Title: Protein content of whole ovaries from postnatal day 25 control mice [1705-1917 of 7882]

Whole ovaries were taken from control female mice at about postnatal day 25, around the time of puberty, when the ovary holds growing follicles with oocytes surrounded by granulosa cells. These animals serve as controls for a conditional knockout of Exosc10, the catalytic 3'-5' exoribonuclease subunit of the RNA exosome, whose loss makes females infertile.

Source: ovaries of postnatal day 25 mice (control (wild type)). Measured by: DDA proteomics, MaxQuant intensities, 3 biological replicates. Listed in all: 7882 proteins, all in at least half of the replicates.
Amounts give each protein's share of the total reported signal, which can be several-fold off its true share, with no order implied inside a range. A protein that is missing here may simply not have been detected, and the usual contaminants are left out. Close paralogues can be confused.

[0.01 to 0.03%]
Aarsd1 (Alanyl-tRNA editing protein Aarsd1); Acat2 (Acetyl-CoA acetyltransferase, cytosolic); Acot2 (Acyl-coenzyme A thioesterase 2, mitochondrial); Acyp1 (Acylphosphatase-1); Add1 (Alpha-adducin); Afdn (Afadin); Agps (Alkyldihydroxyacetonephosphate synthase, peroxisomal); Ap3b1 (AP-3 complex subunit beta-1); Arl6ip5 (PRA1 family protein 3); Arsb (Arylsulfatase B); Asf1a (Histone chaperone ASF1A); Atad1 (Outer mitochondrial transmembrane helix translocase); Blvra (Biliverdin reductase A); Bola1 (BolA-like protein 1); Bphl (Serine hydrolase BPHL); Cavin2 (Caveolae-associated protein 2); Cbfb (Core-binding factor subunit beta); Cbs (Cystathionine beta-synthase); Ccdc25 (Coiled-coil domain-containing protein 25); Ccs (Copper chaperone for superoxide dismutase); Cenpv (Centromere protein V); Cept1 (Choline/ethanolaminephosphotransferase 1); Cfb (Complement factor B); Chd4 (Chromodomain-helicase-DNA-binding protein 4).
Chmp1a (Charged multivesicular body protein 1a); Cisd1 (CDGSH iron-sulfur domain-containing protein 1); Cnn2 (Calponin-2); Cnpy3 (Protein canopy homolog 3); Coro1c (Coronin-1C); Crtap (Cartilage-associated protein); Ctbp2 (C-terminal-binding protein 2); Ctnna1 (Catenin alpha-1); Dcaf8 (DDB1- and CUL4-associated factor 8); Derl1 (Derlin-1); Dkc1 (H/ACA ribonucleoprotein complex subunit DKC1); Dus3l (tRNA-dihydrouridine(47) synthase [NAD(P)(+)]-like); Dusp23 (Dual specificity protein phosphatase 23); Eif2b1 (Translation initiation factor eIF2B subunit alpha); Eif2b5 (Translation initiation factor eIF2B subunit epsilon); Elp1 (Elongator complex protein 1); Emd (Emerin); Ephx1 (Epoxide hydrolase 1); Ethe1 (Persulfide dioxygenase ETHE1, mitochondrial); Fxr2 (RNA-binding protein FXR2); Gabarapl2 (Gamma-aminobutyric acid receptor-associated protein-like 2); Gga1 (ADP-ribosylation factor-binding protein GGA1); Gigyf2 (GRB10-interacting GYF protein 2); Glb1 (Beta-galactosidase).
Glrx (Glutaredoxin-1); Glul (Glutamine synthetase); Gpd1l (Glycerol-3-phosphate dehydrogenase 1-like protein); Gpsm1 (G-protein-signaling modulator 1); Gstz1 (Maleylacetoacetate isomerase); H6pd (GDH/6PGL endoplasmic bifunctional protein); Hgs (Hepatocyte growth factor-regulated tyrosine kinase substrate); Hspb1 (Heat shock protein beta-1); Igf1r (Insulin-like growth factor 1 receptor); Igf2r (Cation-independent mannose-6-phosphate receptor); Inhca (Inhibitor of carbonic anhydrase); Ipo4 (Importin-4); Iqgap1 (Ras GTPase-activating-like protein IQGAP1); Kpna4 (Importin subunit alpha-3); Lamb2 (Laminin subunit beta-2); Lancl1 (Glutathione S-transferase LANCL1); Ltbp4 (Latent-transforming growth factor beta-binding protein 4); Luc7l3 (Luc7-like protein 3); Magt1 (Dolichyl-diphosphooligosaccharide--protein glycosyltransferase subunit MAGT1); Mmrn2 (Multimerin-2); Mmut (Methylmalonyl-CoA mutase, mitochondrial); Mpst (3-mercaptopyruvate sulfurtransferase); Mrps22 (Small ribosomal subunit protein mS22); Msh6 (DNA mismatch repair protein Msh6).
Mta1 (Metastasis-associated protein MTA1); Mta2 (Metastasis-associated protein MTA2); Mtfr1l (Mitochondrial fission regulator 1-like); Myo1b (Unconventional myosin-Ib); Ncoa5 (Nuclear receptor coactivator 5); Ndufb7 (NADH dehydrogenase [ubiquinone] 1 beta subcomplex subunit 7); Necap2 (Adaptin ear-binding coat-associated protein 2); Nfyc (Nuclear transcription factor Y subunit gamma); Nhp2 (H/ACA ribonucleoprotein complex subunit 2); Nmt1 (Glycylpeptide N-tetradecanoyltransferase 1); Nop10 (H/ACA ribonucleoprotein complex subunit 3); Nrp2 (Neuropilin-2); Nsf (Vesicle-fusing ATPase); Nup50 (Nuclear pore complex protein Nup50); Ostc (Oligosaccharyltransferase complex subunit OSTC); Ostf1 (Osteoclast-stimulating factor 1); P3h1 (Prolyl 3-hydroxylase 1); Paip2 (Polyadenylate-binding protein-interacting protein 2); Pawr (PRKC apoptosis WT1 regulator protein); Pcbd2 (Pterin-4-alpha-carbinolamine dehydratase 2); Plxdc2 (Plexin domain-containing protein 2); Pold1 (DNA polymerase delta catalytic subunit); Poldip2 (Polymerase delta-interacting protein 2); Ppil1 (Peptidyl-prolyl cis-trans isomerase-like 1).
Ppp1cc (Serine/threonine-protein phosphatase PP1-gamma catalytic subunit); Ppp1r2 (Protein phosphatase inhibitor 2); Prkar2a (cAMP-dependent protein kinase type II-alpha regulatory subunit); Prpsap1 (Phosphoribosyl pyrophosphate synthase-associated protein 1); Psmf1 (Proteasome inhibitor PI31 subunit); Pygl (Glycogen phosphorylase, liver form); Rad23a (UV excision repair protein RAD23 homolog A); Ranbp2 (E3 SUMO-protein ligase RanBP2); Rbm10 (RNA-binding protein 10); Rbm15 (RNA-binding protein 15); Rfc2 (Replication factor C subunit 2); Rras (Ras-related protein R-Ras); Sdr39u1 (Epimerase family protein SDR39U1); Selenof (Selenoprotein F); Serping1 (Plasma protease C1 inhibitor); Sf3b4 (Splicing factor 3B subunit 4); Slc7a6os (Probable RNA polymerase II nuclear localization protein SLC7A6OS); Smarcc2 (SWI/SNF complex subunit SMARCC2); Smc3 (Structural maintenance of chromosomes protein 3); Smpdl3b (Acid sphingomyelinase-like phosphodiesterase 3b); Sqstm1 (Sequestosome-1); Srp68 (Signal recognition particle subunit SRP68); Srp9 (Signal recognition particle 9 kDa protein); Srrm1 (Serine/arginine repetitive matrix protein 1).
Stk39 (STE20/SPS1-related proline-alanine-rich protein kinase); Stom (Stomatin); Tax1bp3 (Tax1-binding protein 3); Tcof1 (Treacle protein); Tfam (Transcription factor A, mitochondrial); Thoc1 (THO complex subunit 1); Thy1 (Thy-1 membrane glycoprotein); Tmem167a (Protein kish-A); Tmem33 (Transmembrane protein 33); Tomm40 (Mitochondrial import receptor subunit TOM40 homolog); Tsnax (Translin-associated protein X); Uba3 (NEDD8-activating enzyme E1 catalytic subunit); Ubap2l (Ubiquitin-associated protein 2-like); Ube2e3 (Ubiquitin-conjugating enzyme E2 E3); Ubl4a (Ubiquitin-like protein 4A); Ubqln4 (Ubiquilin-4); Ubtf (Nucleolar transcription factor 1); Ubxn7 (UBX domain-containing protein 7); Uchl3 (Ubiquitin carboxyl-terminal hydrolase isozyme L3); Uchl5 (Ubiquitin carboxyl-terminal hydrolase isozyme L5); Wbp11 (WW domain-binding protein 11); Xrn2 (5'-3' exoribonuclease 2); Ybx2 (Y-box-binding protein 2); Zbed3 (Zinc finger BED domain-containing protein 3).
Zfr (Zinc finger RNA-binding protein).

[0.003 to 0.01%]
Adh1 (Alcohol dehydrogenase 1); Ahcyl1 (S-adenosylhomocysteine hydrolase-like protein 1); Aip (AH receptor-interacting protein); Ak4 (Adenylate kinase 4, mitochondrial); Aldh3a2 (Aldehyde dehydrogenase family 3 member A2); Ap2a1 (AP-2 complex subunit alpha-1); Arf6 (ADP-ribosylation factor 6); Asah1 (Acid ceramidase); Asns (Asparagine synthetase [glutamine-hydrolyzing]); Bax (Apoptosis regulator BAX); Bckdhb (2-oxoisovalerate dehydrogenase subunit beta, mitochondrial); Camk2g (Calcium/calmodulin-dependent protein kinase type II subunit gamma); Cdk11b (Cyclin-dependent kinase 11B); Chmp5 (Charged multivesicular body protein 5); Cr1l (Complement component receptor 1-like protein); Creg1 (Protein CREG1); Csad (Cysteine sulfinic acid decarboxylase); Dhrs1 (Dehydrogenase/reductase SDR family member 1); Dhrs4 (Dehydrogenase/reductase SDR family member 4); Dnajb1 (DnaJ homolog subfamily B member 1); Dnajc2 (DnaJ homolog subfamily C member 2); Dynlrb1 (Dynein light chain roadblock-type 1); Ergic1 (Endoplasmic reticulum-Golgi intermediate compartment protein 1); Fbln1 (Fibulin-1); Fmr1 (Fragile X messenger ribonucleoprotein 1).
Foxo1 (Forkhead box protein O1); Gamt (Guanidinoacetate N-methyltransferase); H2-D1 (H-2 class I histocompatibility antigen, D-B alpha chain); Hmgn5 (High mobility group nucleosome-binding domain-containing protein 5); Hsbp1 (Heat shock factor-binding protein 1); Hspa13 (Heat shock 70 kDa protein 13); Ilkap (Integrin-linked kinase-associated serine/threonine phosphatase 2C); Jpt1 (Jupiter microtubule associated homolog 1); Mpi (Mannose-6-phosphate isomerase); Mrto4 (mRNA turnover protein 4 homolog); Mtch1 (Mitochondrial carrier homolog 1); Ncbp2 (Nuclear cap-binding protein subunit 2); Ncstn (Nicastrin); Nop56 (Nucleolar protein 56); Nup214 (Nuclear pore complex protein Nup214); Picalm (Phosphatidylinositol-binding clathrin assembly protein); Pitpnb (Phosphatidylinositol transfer protein beta isoform); Pmm2 (Phosphomannomutase 2); Polr2e (DNA-directed RNA polymerases I, II, and III subunit RPABC1); Polr2l (DNA-directed RNA polymerases I, II, and III subunit RPABC5); Ppig (Peptidyl-prolyl cis-trans isomerase G); Psat1 (Phosphoserine aminotransferase); Psmg1 (Proteasome assembly chaperone 1); Pycr2 (Pyrroline-5-carboxylate reductase 2); Rab10 (Ras-related protein Rab-10).
Rab1b (Ras-related protein Rab-1B); Rcn2 (Reticulocalbin-2); Scarb1 (Scavenger receptor class B member 1); Sec61b (Protein transport protein Sec61 subunit beta); Sec61g (Protein transport protein Sec61 subunit gamma); Sf3b6 (Splicing factor 3B subunit 6); Skic8 (Superkiller complex protein 8); Slc27a1 (Long-chain fatty acid transport protein 1); Smarca4 (SWI/SNF-related matrix-associated actin-dependent regulator of chromatin subfamily A member 4); Snx6 (Sorting nexin-6); Syap1 (Synapse-associated protein 1); Tiprl (TIP41-like protein); Tmem109 (Voltage-gated monoatomic cation channel TMEM109); Tns1 (Tensin-1); Trnt1 (CCA tRNA nucleotidyltransferase 1, mitochondrial); Vapb (Vesicle-associated membrane protein-associated protein B); Xpo7 (Exportin-7); Xrcc6 (X-ray repair cross-complementing protein 6).